# Homo sapiens PCDHGC3 Protocadherin gamma-C3 [Q9UN70]

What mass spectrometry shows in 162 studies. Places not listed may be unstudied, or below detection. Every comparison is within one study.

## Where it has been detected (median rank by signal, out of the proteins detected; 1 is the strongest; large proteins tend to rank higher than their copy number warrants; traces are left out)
- urine: #450 of 1300 (10 studies, middle half 360 to 530)
- foreskin fibroblasts: #1300 of 7200 (1 study)
- LGG275 astrocytoma cells: #1200 of 5300 (1 study)
- cerebrospinal fluid: #610 of 1200 (7 studies, 430 to 1000)
- RD cells (Homo sapiens with Enterovirus A71): #1100 of 2600 (1 study)
- OV231 cells: #1800 of 7200 (1 study)
- melanoma cells: #1900 of 7400 (1 study)
- TIG-3 cells: #1900 of 6700 (1 study)
- ReN-derived astrocytes: #1200 of 2300 (1 study)
- Tig120 fibroblasts: #1600 of 3500 (1 study)
- Hep3B2.1-7 cells: #2200 of 6600 (1 study)
- pancreatic β-like cell spheroids: #1400 of 2400 (1 study)
- patient-derived glioblastoma cells: #2000 of 4100 (1 study)
- synovial membrane: #2600 of 7000 (1 study)
- embryoid bodies: #2700 of 7200 (1 study)
- OVCAR-3 cells: #2700 of 7300 (1 study)
- brain: #2400 of 5700 (2 studies, 1900 to 3000)
- 1BR3-hTERT cells: #2800 of 7400 (1 study)
- valve interstitial cells: #2800 of 7600 (1 study)
- hepatic stellate cells: #2800 of 6400 (1 study)
- hippocampal graft (Homo sapiens with Mus musculus): #3100 of 7600 (1 study)
- ARPE-19 cells: #3200 of 8300 (1 study)
- glioblastoma tumor: #2000 of 3100 (1 study)
- Mast97 cells: #3400 of 8700 (1 study)
- cultured adipocytes: #2800 of 6000 (1 study)
- brown adipocytes: #2100 of 3100 (1 study)
- iPSC-derived astrocytes (Homo sapiens with JC polyomavirus): #3400 of 7600 (1 study)
- MRC-5 cells: #3000 of 5900 (1 study)
- MRC-5 cells (Homo sapiens with Simian adenovirus Y25 with Severe acute respiratory syndrome coronavirus 2): #3000 of 5900 (1 study)
- synovial fibroblasts: #3000 of 6000 (1 study)
- MAST109 cells: #3700 of 8700 (1 study)
- WM239A cells: #3400 of 7200 (1 study)
- HT-1080 cells: #3700 of 8200 (3 studies, 2900 to 3800)
- induced neurons: #3700 of 7800 (2 studies, 2000 to 5300)
- prefrontal cortex: #3800 of 8500 (1 study)
- LX-2 cells: #3700 of 7300 (2 studies, 3400 to 4100)
- BT-549 cells: #3800 of 7200 (2 studies, 3400 to 4100)
- pancreas: #3500 of 6400 (1 study)
- glioma stem cells: #4100 of 8500 (2 studies, 3900 to 4300)
- glioblastoma: #4000 of 8300 (2 studies, 2600 to 5500)
- fibroblasts: #3900 of 7600 (1 study)
- OV81.2 cells: #3900 of 7200 (1 study)
- osteoblasts: #3800 of 7100 (1 study)
- Hs 578T cells: #3500 of 5800 (1 study)
- Ewing sarcoma cells: #3900 of 7300 (1 study)
- dermal fibroblasts: #3500 of 5900 (5 studies, 1500 to 3800)
- HFFF-TERT fibroblasts (Homo sapiens with human cytomegalovirus): #4000 of 7300 (1 study)
- RD cells: #4100 of 7700 (2 studies, 2600 to 5600)
- perirhinal cortex: #3300 of 4900 (1 study)
- gingival fibroblasts (Homo sapiens with Human alphaherpesvirus 1): #3400 of 5200 (1 study)
- differentiated neural progenitor cells: #3600 of 5900 (1 study)
- soleus muscle: #3600 of 5800 (1 study)
- U251 cells: #3700 of 5700 (2 studies, 1900 to 5400)
- entorhinal cortex: #3400 of 4800 (1 study)
- induced pluripotent stem cells: #4200 of 7200 (1 study)
- embryonic stem cells: #4800 of 9300 (2 studies, 3200 to 6300)
- KCNR cells: #4700 of 8700 (1 study)
- LS180 cells: #5300 of 11000 (1 study)
- IMR-90 cells: #4400 of 7500 (1 study)
- A375 cells: #4800 of 9000 (1 study)
- pericytes (Homo sapiens with Human immunodeficiency virus 1 with Severe acute respiratory syndrome coronavirus 2): #4100 of 6500 (1 study)
- HFF-1 cells: #4300 of 7200 (2 studies, 2800 to 5800)
- lentoid bodies: #4800 of 8700 (1 study)
- SH-SY5Y cells: #4800 of 8600 (8 studies, middle half 4500 to 5200)
- pericytes (Homo sapiens with Severe acute respiratory syndrome coronavirus 2): #4200 of 6500 (1 study)
- bone marrow mesenchymal stromal cells: #4000 of 5800 (1 study)
- 1321N1 cells: #5500 of 11000 (1 study)
- bone marrow mesenchymal stem cells: #4400 of 7100 (1 study)
- SNU-423 cells: #4300 of 6600 (1 study)
- mesangial cells: #4400 of 6800 (1 study)
- COR-L24 cells: #5000 of 8500 (1 study)
- pericytes: #4400 of 6500 (1 study)
- MDA-MB-468 cells: #5700 of 11000 (1 study)
- TT cells: #5000 of 8100 (1 study)
- THP-1 macrophages: #4600 of 7100 (1 study)
- articular chondrocytes: #4800 of 7200 (1 study)
- hTERT RPE-1 cells: #5000 of 7800 (2 studies, 4500 to 5500)
- medulloblastoma: #5100 of 8200 (1 study)
- medulloblastoma tumor: #5200 of 8300 (1 study)
- HCT116 cells: #5500 of 9000 (1 study)
- HEK293 cells: #5300 of 8500 (2 studies, 4900 to 5800)
- kidney tubular epithelial cells: #5700 of 9200 (1 study)
- SK-N-BE(2) cells: #5200 of 7600 (1 study)
- HMC3 cells: #5400 of 8200 (1 study)
- PANC-1 cells: #5700 of 8600 (1 study)
- MIA PaCa-2 cells: #5800 of 8600 (1 study)
- SK-MEL-28 cells: #6800 of 11000 (1 study)
- iPSC-derived cardiomyocytes: #6800 of 11000 (1 study)

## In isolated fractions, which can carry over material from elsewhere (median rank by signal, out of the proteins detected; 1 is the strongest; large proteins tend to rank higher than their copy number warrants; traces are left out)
- myoblasts, membranes: #120 of 3000 (1 study)
- MRC-5 cells, membranes: #120 of 2800 (1 study)
- pancreatic stellate cells, cell surface: #120 of 1800 (1 study)
- HFFF-TERT fibroblasts, cell surface: #160 of 1900 (2 studies, 120 to 190)
- REH cells, cell surface: #180 of 2300 (1 study)
- MIA PaCa-2 cells, cell surface: #150 of 1300 (1 study)
- fibroblasts, culture medium: #210 of 1300 (1 study)
- HaCaT cells, cell surface: #200 of 1100 (1 study)
- urine, extracellular vesicles: #260 of 1700 (3 studies, 180 to 500)
- SH-SY5Y cells, cell surface: #450 of 2300 (1 study)
- HIPEC cells, extracellular vesicles: #460 of 2200 (1 study)
- MIA PaCa-2 cells, culture medium: #440 of 1900 (2 studies, 270 to 620)
- HIPEC cells, extracellular vesicles (Homo sapiens with Human betaherpesvirus 5): #610 of 2300 (1 study)
- dental pulp stem cells, culture medium: #660 of 2300 (1 study)
- plasma cells, cell surface: #930 of 3500 (1 study)
- glioblastoma cells, mitochondria-associated membranes: #1600 of 7500 (1 study)
- rhabdomyosarcoma cells, membranes: #1200 of 4500 (1 study)
- neuroblastoma xenograft, plasma membrane: #1200 of 4300 (1 study)

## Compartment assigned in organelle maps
- plasma membrane: U2OS cells

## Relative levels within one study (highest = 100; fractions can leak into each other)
- central nervous system cancer cell lines 100, bone cancer cell lines 79, soft tissue cancer cell lines 70, thyroid cancer cells 53, down to stomach cancer cell lines 13
- BT-549 cells 100, HCC1569 cells 54, HCC70 cells 45, HCC1937 cells 41, down to SK-BR-3 cells 30
- MDA-MB-157 cells 100, HCC38 cells 50, SUM149PT cells 47, HCC1143 cells 46, down to HCC1419 cells 31
- BT-549 cells 100, HCC2157 cells 64, HCC1599 cells 56, MDA-MB-468 cells 41, down to MDA-MB-453 cells 26
- foreskin fibroblasts 100, embryoid bodies 41, induced pluripotent stem cells 18
- SEM cells 100, ALL-PO cells 99, Kasumi-10 cells 96, 697 cells 86, down to A3 cells 25
- NCI-H1975 cells culture medium 100, NCI-H1437 cells culture medium 54, NCI-H23 cells culture medium 31

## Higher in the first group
- human 1BR3-hTERT immortalized fibroblasts; 6 Gy irradiation (48 h) vs untreated, in PBRM1 knockout cells: 1.5-fold (n=2)
- brain microvessels isolated from post-mortem human cortex; development group (neonates and infants) vs children and adults: 2.9-fold (n=10)
- 10-week cortical organoids differentiated from human induced pluripotent stem cells vs human induced pluripotent stem cells (UCLiOO017-A-1 line); cortical organoids (IDMA medium) vs undifferentiated iPSCs: quantified only in IDMA organoid (n=3)
- cultured human cells (FamC set); Torin plus CK2 inhibitor vs Torin alone: 1.6-fold (n=4)
- cultured human cells (FamC set); Torin plus ATR inhibitor vs Torin alone: 2.1-fold (n=4)
- cultured human cells (FamB set); Torin plus ATR inhibitor vs Torin alone: 2-fold (n=4)
- embryoid bodies differentiated from human hi12 iPSCs vs human hi12 induced pluripotent stem cells; embryoid bodies vs iPSCs: 2.1-fold (n=3)
- human Hap1 cells; chloroquine vs untreated: 2.7-fold (n=2)
- human Hap1 cells; chloroquine vs untreated, both DDI2 knockout: 2.7-fold (n=2)
- human HEK293 cells; AOX expression in COX6B1 knockout vs COX6B1 knockout: 1.5-fold (n=3)
- human HEK293T cells; chronic heat stress 39 °C for 1 day vs 37 °C, wild type: 2-fold (n=3)
- human HEK293T cells; chronic heat stress 39 °C for 4 days vs 37 °C, wild type: 2.6-fold (n=3)
- human HFFF-TERT fibroblasts; MG132 (from 2 h after infection) vs no MG132, in vaccinia virus infection at 12 h: 2.1-fold (n=3)
- human HT-1080 fibrosarcoma cells; RSL3 vs vehicle (DMSO): 1.6-fold (n=3)
- proliferative early-passage human IMR90 lung fibroblasts; serum starvation (0.01% FBS, 1 day) vs complete medium: 1.7-fold (n=3)
- human hiPSC-derived Ngn2-induced neurons vs human hiPSCs; Ngn2-induced neurons (18 days) vs hiPSCs: 10-fold (n=2)
- H9 human embryonic stem cells differentiating into induced neurons by NGN2 induction; day 1 vs day 0 of neuronal differentiation: 1.5-fold (n=2)
- H9 human embryonic stem cells differentiating into induced neurons by NGN2 induction; day 2 vs day 0 of neuronal differentiation: 1.8-fold (n=2)
- H9 human embryonic stem cells differentiating into induced neurons by NGN2 induction; day 4 vs day 0 of neuronal differentiation: 2.6-fold (n=2)
- H9 human embryonic stem cells differentiating into induced neurons by NGN2 induction; day 6 vs day 0 of neuronal differentiation: 2.7-fold (n=2); this study has 3 more such comparisons
- human MDA-MB-231 triple-negative breast cancer cells; cisplatin-resistant vs cisplatin-sensitive: 2.2-fold (n=3)
- human MDA-MB-231 triple-negative breast cancer cells; cisplatin-resistant vs cisplatin-sensitive: 1.8-fold (n=3)
- human OCI-Ly8 diffuse large B cell lymphoma cells; EZH2 inhibitor vs DMSO: 1.6-fold (n=4)
- human OCI-Ly8 diffuse large B cell lymphoma cells; DOT1L inhibitor plus EZH2 inhibitor vs DMSO: 1.8-fold (n=4)
- human ReNcell neural stem cells differentiated into neurons; day 18 vs day 0 of neuronal induction, 3D culture: 1.8-fold (n=2)
- human induced pluripotent stem cell-derived retinal pigment epithelium monolayers; 12 h after enzymatic dissociation vs undissociated monolayer: 1.5-fold (n=3)
- human induced pluripotent stem cell-derived retinal pigment epithelium monolayers; 48 h after enzymatic dissociation vs undissociated monolayer: 1.5-fold (n=3)
- human SH-SY5Y neuroblastoma cells; FT671 vs DMSO, undifferentiated: 2.1-fold (n=3)
- human SU-DHL-6 diffuse large B cell lymphoma cells; EZH2 inhibitor vs DMSO: 1.5-fold (n=4)
- human U251 glioblastoma cells; 10 µM L41 (72 h) vs untreated: 1.6-fold (n=3)

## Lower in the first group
- human A375 melanoma cells; riboflavin-deficient vs 1 µM riboflavin medium, 96 h: 1.6-fold (n=5)
- human A375 melanoma cells; riboflavin-deficient vs 1 µM riboflavin medium, 144 h: 1.5-fold (n=5)
- adrenal gland tissue from children; adrenocortical tumour vs normal adrenal tissue: 1.6-fold (n=32)
- cerebrospinal fluid from human patients; subarachnoid hemorrhage vs control: 1.5-fold (n=4)
- differentiated epithelial cells of human colon organoids grown in vitro vs stem cells of human colon organoids grown in vitro; differentiated cells vs stem cells: 1.8-fold (n=3)
- human neocortex-derived neuroepithelial stem cell cultures; 30 days of differentiation vs undifferentiated stem cells: 1.8-fold (n=3)
- cytoplasmic fraction of primary human foreskin fibroblasts; HSV-1 RF (3 h) vs mock: 3.4-fold (n=3)
- human gingival fibroblasts cultured in vitro; HSV-1 infection 72 h vs 0 h: 1.5-fold (n=3)
- patient-derived GNS166 glioma stem cells cultured as adherent neural stem cell cultures; 5 µM FRB44 vs untreated: 2.7-fold (n=4)
- patient-derived GNS166 glioma stem cells cultured as adherent neural stem cell cultures; 5 µM FRB56 vs untreated: 3-fold (n=4)
- human HEK293 wild-type cells; hypoxia (1% O2, 1 week) vs normoxia (21% O2): 2.3-fold (n=3)
- human HFF-1 foreskin fibroblasts; HCMV infection (48 h) vs mock, in wild-type cells: 2.5-fold (n=4)
- human HFF-1 foreskin fibroblasts; HCMV infection (72 h) vs mock, in wild-type cells: 2.6-fold (n=4)
- human HFF-1 foreskin fibroblasts; HCMV infection (48 h) vs mock, in ZAP knockout cells: 1.7-fold (n=4)
- human HFF-1 foreskin fibroblasts; HCMV infection (72 h) vs mock, in ZAP knockout cells: 1.8-fold (n=4)
- human HFFF-TERT fibroblasts, cell-surface glycoprotein enrichment; vaccinia virus infection (18 h) vs mock: 2.6-fold (n=2)
- human HT-1080 cells; NCGC-6782 (1 µM, 24 h) vs DMSO: 2.4-fold (n=4)
- human induced pluripotent stem cells 201B7 vs human dermal fibroblasts HDF1388 in culture; iPSC 201B7 vs parental dermal fibroblasts: quantified only in Fibroblasts (n=3)
- small extracellular vesicles from the supernatant of human iPSC-derived astrocytes; TNFα and IL-1β stimulation (14 days) vs unstimulated: 2.7-fold (n=5)
- primary human myotubes differentiated in culture from skeletal muscle myoblasts in serum-free medium; IGF1 supplementation vs none, day 3 of differentiation: 1.5-fold (n=4)
- primary human myotubes differentiated in culture from skeletal muscle myoblasts in serum-free medium; IGF1 supplementation vs none, day 8 of differentiation: 1.7-fold (n=4)
- primary human myotubes differentiated in culture from skeletal muscle myoblasts in serum-free medium; day 10 vs day 1 of differentiation, without IGF1: 1.7-fold (n=4)
- primary human myotubes differentiated in culture from skeletal muscle myoblasts in serum-free medium; day 10 vs day 1 of differentiation, with IGF1: 2.5-fold (n=4)
- human PANC-1 pancreatic cancer cells; RMC-7977 (168 h) vs DMSO: 1.9-fold (n=3)
- conditioned medium of human pancreatic stellate cells; crenolanib vs PDGFB: 2.7-fold (n=3)
- human RD embryonal rhabdomyosarcoma cells; STAU1 knockdown vs control: 3.1-fold (n=3)
- in vitro differentiated human SGBS adipocytes; 10 µM TBBPA vs DMSO (8 days): 2.3-fold (n=4)
- PMA-differentiated human THP-1 macrophages; MVA infection (4 h) vs mock-infected (4 h): 2.3-fold (n=2)
- PMA-differentiated human THP-1 macrophages; MVA infection (12 h) vs mock-infected (12 h): 4.7-fold (n=2)
- PMA-differentiated human THP-1 macrophages; MVA infection with cytosine arabinoside (12 h) vs mock-infected (12 h): 4.2-fold (n=2)
- PMA-differentiated human THP-1 macrophages; heat-inactivated MVA (12 h) vs mock-infected (12 h): 3.1-fold (n=2)
- human U251 glioblastoma cells under continuous temozolomide treatment; temozolomide for 6 days vs untreated: 1.7-fold (n=5)
- human U251 glioblastoma cells under continuous temozolomide treatment; temozolomide for 10 days vs untreated: 1.6-fold (n=5)
- human UM-Chor1 chordoma cells expressing Cas9; TBXT-inhibiting DARPin D4 vs control DARPin E3_5, both with IGFBP3 knockout: 1.7-fold (n=3)
- urine of adult people; CKD stage 3 vs healthy controls: 4.4-fold (n=6)
- urine of adult people; CKD stage 5 vs healthy controls: 9.5-fold (n=6)
- urine of adult people; CKD stage 5 vs CKD stage 1: 8-fold (n=9)
- urine of people in living kidney transplantation; recipients 4 weeks after transplantation vs donors before transplantation: 2.2-fold (n=23)
- human WI-38 fibroblast cells; aging vs control: 1.8-fold

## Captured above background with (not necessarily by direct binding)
- anti-FLAG pull-downs from human 293FT cells; FLAG-SPSB1 pull-down vs empty vector pull-down: quantified only in SPSB1 bait (n=4)
- human cerebrospinal fluid peptides in the flow-through of mixed-mode anion exchange glycopeptide enrichment; nanoparticle set B enrichment vs no nanoparticles: 3.7-fold (n=2)
- cell surface of human 293T cells; biotinylated glycoproteins vs non-biotinylated background, parental cells: 90-fold (n=4)
- anti-FLAG pull-downs from human Huh7 cells expressing FLAG-tagged dengue virus envelope protein; wild-type envelope pull-down vs control pull-down: quantified only in Huh7 WT E (n=3)
- anti-FLAG pull-downs from human Huh7 cells expressing FLAG-tagged dengue virus envelope protein; E273T envelope pull-down vs control pull-down: quantified only in Huh7 E273T (n=3)
- streptavidin pull-downs from patient-derived glioblastoma culture U3017MG; surface-biotinylated capture vs control capture, hypoxia: 6.3-fold (n=3)
- streptavidin pull-downs from human U87MG glioma cells; surface-biotinylated capture vs control capture, normoxia: 10-fold (n=3)
- streptavidin pull-downs from human U87MG glioma cells; endocytosed biotinylated capture vs control capture, normoxia: 5.9-fold (n=3)

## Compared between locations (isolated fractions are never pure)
- Homo sapiens culture medium; CAF secretome vs colorectal cancer cell secretome: 1.5-fold higher (n=9)
- Homo sapiens; cultured fibroblasts vs cultured keratinocytes: quantified only in fibroblasts (n=5)
- Homo sapiens; fibroblasts vs iPSCs: 5.1-fold higher (n=3)
- Homo sapiens; hepatic stellate cells vs hepatocytes: quantified only in Stellate cells (n=3)
- sorted cells of the IDH1-mutant astrocytoma-derived line LGG275 after growth factor withdrawal; CD44-negative GLAST-negative oligodendrocyte-like cells vs CD44-positive GLAST-positive astrocyte-like cells: 1.7-fold lower (n=3)
- Homo sapiens; fibroblast-like synoviocytes vs mesenchymal stromal cells: 2.5-fold higher (n=5)

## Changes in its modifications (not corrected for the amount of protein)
- S732 phosphorylation (Q9UN70): human PANC-1 pancreatic carcinoma cells; vvDD-IL2 vaccinia virus infection vs mock: 1.7-fold lower (n=4)
- S732 and/or S733 phosphorylation (Q9UN70): human Jurkat T cells; activation for 6 h vs unstimulated: 1.9-fold higher (n=3)
- S732 and/or S733 phosphorylation (Q9UN70): human Jurkat T cells; activation for 18 h vs unstimulated: 4.2-fold higher (n=3)
- S733 phosphorylation (Q9UN70): human MIA PaCa-2 cells; 10% serum (10 min) vs untreated: 2.8-fold lower (n=4)
- S733 phosphorylation (Q9UN70): human PANC-1 pancreatic carcinoma cells; vvDD-IL2 vaccinia virus infection vs mock: 1.9-fold lower (n=4)
- S733 phosphorylation (Q9UN70): human RPE-1 retinal pigment epithelial cells; DYRK1A(WT)-SFB overexpression vs parental: 1.7-fold higher (n=4)
- S733 phosphorylation (Q9UN70): human RPE-1 retinal pigment epithelial cells; kinase-dead DYRK1A(K188R)-SFB vs wild-type DYRK1A-SFB overexpression: 2-fold lower (n=4)
- S766 phosphorylation (Q9UN70): human ML-1 cells; 10% serum (10 min) vs untreated: 4.8-fold lower (n=4)
- S769 phosphorylation (Q9UN70): human ML-1 cells; 10% serum (10 min) vs untreated: 4.8-fold lower (n=4)
- S780 phosphorylation (Q9UN70): human 5637 bladder cancer cells; hypoxia and glucose deprivation vs normoxia and glucose-replete: quantified only in 5637 normoxia (n=3)
- S780 phosphorylation (Q9UN70): human BL-2 Burkitt lymphoma cells; 30 min anti-IgM stimulation vs unstimulated, both with DMSO solvent: 1.4-fold lower (n=2)
- S780 phosphorylation (Q9UN70): human HaCaT cells; 10% serum (10 min) vs untreated: 2.3-fold lower (n=4)
- S780 phosphorylation (Q9UN70): human pancreatic ductal adenocarcinoma cells; copanlisib plus subasumstat (24 h) vs vehicle control (24 h): 2.1-fold higher (n=3)
- S780 phosphorylation (Q9UN70): human RPE-1 retinal pigment epithelial cells; kinase-dead DYRK1A(K188R)-SFB vs wild-type DYRK1A-SFB overexpression: 2.1-fold lower (n=4)
- S780 and/or S784 phosphorylation (Q9UN70): human foreskin fibroblast HFF-1 cells; monkeypox virus infection (24 h) vs mock: 2.5-fold lower (n=5)
- S784 phosphorylation (Q9UN70): human ML-1 cells; 10% serum (10 min) vs untreated: 4.4-fold lower (n=4)
- S791 phosphorylation (Q9UN70): human ML-1 cells; 10% serum (10 min) vs untreated: 1.7-fold lower (n=4)
- S791 phosphorylation (Q9UN70): human U251 glioblastoma cells carrying doxycycline-inducible shRNA; DYRK1A knockdown (doxycycline 72 h) vs same cells without doxycycline: 3-fold lower (n=4)
- T788 phosphorylation (Q9UN70): human cardiac myocytes (HCM) in culture; 10% serum (10 min) vs untreated: 4.4-fold lower (n=4)
- T788 phosphorylation (Q9UN70): human MIA PaCa-2 cells; 10% serum (10 min) vs untreated: 2.3-fold lower (n=4)
- T788 phosphorylation (Q9UN70): human ML-1 cells; 10% serum (10 min) vs untreated: 1.9-fold lower (n=4)
- T886 phosphorylation (Q9UN70): human RPE-1 retinal pigment epithelial cells; kinase-dead DYRK1A(K188R)-SFB vs wild-type DYRK1A-SFB overexpression: 2-fold lower (n=4)